# COL4A2 Collagen type IV alpha 2 chain, Sus scrofa [A0A5G2REY7]

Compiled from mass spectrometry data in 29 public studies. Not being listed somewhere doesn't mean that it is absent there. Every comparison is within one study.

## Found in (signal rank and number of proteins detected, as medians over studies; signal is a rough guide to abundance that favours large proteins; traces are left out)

artery [#52 of 2100 (1 study)]
breast [#100 of 2200 (1 study)]
lung [#240 of 4600 (1 study)]
cartilage [#35 of 54 (1 study)]
glomerulus [#240 of 1400 (1 study)]
lung lower lobe [#560 of 3200 (1 study)]
lung upper lobe [#540 of 2900 (1 study)]
heart left ventricle [#640 of 2400 (2 studies)]
pancreas [#1100 of 6500 (2 studies, 510 to 1600)]
longissimus dorsi muscle [#1200 of 5100 (1 study)]
small intestine submucosa [#640 of 1300 (1 study)]
fermented sausage (Sus scrofa with Lactococcus lactis) [#900 of 1900 (1 study)]
vocal fold [#830 of 1600 (1 study)]
lung [#1400 of 4200 (2 studies, 850 to 1900)]
liver [#1700 of 5600 (1 study)]
skeletal muscle [#1400 of 3000 (1 study)]
heart [#1200 of 2400 (1 study)]
anterior pituitary cells [#2200 of 6400 (1 study)]
granulosa cells [#2000 of 3700 (2 studies, 1800 to 2100)]
endometrium [#2600 of 5100 (1 study)]
caudate nucleus [#2700 of 5100 (1 study)]
kidney [#2300 of 3300 (1 study)]
pancreatic ductal organoids [#5400 of 8300 (1 study)]

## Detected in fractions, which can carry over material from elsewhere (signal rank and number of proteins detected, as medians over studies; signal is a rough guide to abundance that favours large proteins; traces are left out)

breast, decellularized extracellular matrix [#7 of 1300 (1 study)]
heart, extracellular matrix [#10 of 530 (1 study)]
artery, decellularized extracellular matrix [#22 of 2400 (1 study)]
adrenal cortex, extracellular matrix [#19 of 66 (1 study)]
stomach, decellularized extracellular matrix [#93 of 660 (1 study)]
small intestine, extracellular matrix [#150 of 700 (1 study)]

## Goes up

backfat of Ningxiang barrow pigs; 240 days vs 60 days of age: 1.4× (n=3)
backfat of Ningxiang barrow pigs; 360 days vs 60 days of age: 1.3× (n=3)
blood plasma of female Yorkshire pigs depleted of abundant proteins, 36 h into the experiment; abdominal sepsis with early APRV vs sham laparotomy: 3.1× (n=4)

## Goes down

longissimus dorsi muscle of large-body Lijiang pigs; 6 months vs 0 months old, large-body Lijiang pigs: 2.1× (n=3)